J9NZT2 (Ig-like domain-containing protein), Canis lupus

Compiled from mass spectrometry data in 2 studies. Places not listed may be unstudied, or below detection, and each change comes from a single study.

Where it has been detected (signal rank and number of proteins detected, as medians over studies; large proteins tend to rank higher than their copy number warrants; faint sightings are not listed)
cerebrospinal fluid [no. 160 of 1000 (1 study)]

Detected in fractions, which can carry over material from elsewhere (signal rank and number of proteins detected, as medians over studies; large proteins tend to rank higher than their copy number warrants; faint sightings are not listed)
blood serum, depleted of abundant proteins [no. 76 of 370 (1 study)]
cerebrospinal fluid, depleted of abundant proteins [no. 170 of 1100 (1 study)]

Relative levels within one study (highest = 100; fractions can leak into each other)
fractions of cerebrospinal fluid: whole 100, depleted of abundant proteins 97, extracellular vesicles 13, SEC fraction 4 9, down to SEC fraction 5 8

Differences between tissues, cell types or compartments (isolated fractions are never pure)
pooled cerebrospinal fluid from dogs; SEC fraction 3 (EV-enriched) vs intact CSF: 6.8× lower (n=3)